# AMBP (Protein AMBP), Macaca mulatta

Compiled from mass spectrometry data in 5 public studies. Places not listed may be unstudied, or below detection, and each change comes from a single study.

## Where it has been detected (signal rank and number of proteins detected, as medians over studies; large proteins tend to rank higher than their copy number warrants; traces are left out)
facial skin; no. 300 of 3400 (1 study)
skin of back; no. 380 of 5300 (1 study)
femoral vein; no. 310 of 3300 (1 study)
femoral artery; no. 340 of 3500 (1 study)
thyroid gland; no. 490 of 5000 (1 study)
kidney; no. 570 of 5900 (1 study)
ovary; no. 500 of 4400 (1 study)
cerebrospinal fluid; no. 220 of 750 (1 study)
aqueous humor; no. 110 of 170 (1 study)
uterus; no. 640 of 4800 (1 study)
seminal plasma; no. 380 of 1600 (1 study)
lung; no. 800 of 6200 (1 study)
ileocecum; no. 960 of 5300 (1 study)
fallopian tube; no. 1100 of 6400 (1 study)
stomach; no. 1100 of 6600 (1 study)
cecum; no. 1100 of 6500 (1 study)
adrenal gland; no. 1300 of 7100 (1 study)
liver; no. 1100 of 4900 (1 study)
heart; no. 980 of 3300 (1 study)
thymus; no. 1400 of 6800 (1 study)
pituitary gland; no. 1700 of 7200 (1 study)
spleen; no. 1700 of 6400 (1 study)
skeletal muscle; no. 1000 of 2000 (1 study)
duodenum; no. 1900 of 5900 (1 study)
pancreas; no. 1800 of 5300 (1 study)

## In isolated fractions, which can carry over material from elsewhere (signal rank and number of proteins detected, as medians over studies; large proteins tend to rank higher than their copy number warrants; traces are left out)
amniotic fluid, depleted of abundant proteins; no. 56 of 1300 (1 study)

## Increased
elderly (23-27 years) vs juvenile (3 years), in lung of female rhesus macaques: 2x (n=4)

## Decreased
gestation day 110 vs day 85, in albumin-depleted amniotic fluid from pregnant rhesus macaques: 2.3x (n=7)
gestation day 135 vs day 85, in albumin-depleted amniotic fluid from pregnant rhesus macaques: 3.1x (n=7)